Title: Taf1 (Transcription initiation factor TFIID subunit 1), Drosophila melanogaster [P51123]

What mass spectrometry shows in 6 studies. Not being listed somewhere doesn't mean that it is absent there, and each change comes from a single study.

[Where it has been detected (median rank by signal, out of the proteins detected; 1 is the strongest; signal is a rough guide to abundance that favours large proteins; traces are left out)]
- prepupa | no. 1300 of 6900 (1 study)
- larva | no. 1400 of 5000 (1 study)
- S2R+ cells | no. 1600 of 4200 (1 study)
- head | no. 3600 of 5300 (1 study)
- testis | no. 3900 of 5700 (1 study)

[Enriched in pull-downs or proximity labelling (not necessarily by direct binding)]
- nucleic acid affinity pull-downs from lysates of Drosophila melanogaster S2 cells; double-stranded ISD vs single-stranded ISD DNA: quantified only in dsISD DNA (n=3)
- nuclear extracts of Drosophila S2 cells; hangover-FLAG anti-FLAG IP vs untagged control anti-FLAG IP: 20× (n=3)
- nuclear extracts of Drosophila S2 cells; hangover-GFP anti-GFP IP vs untagged control anti-GFP IP: 15× (n=3)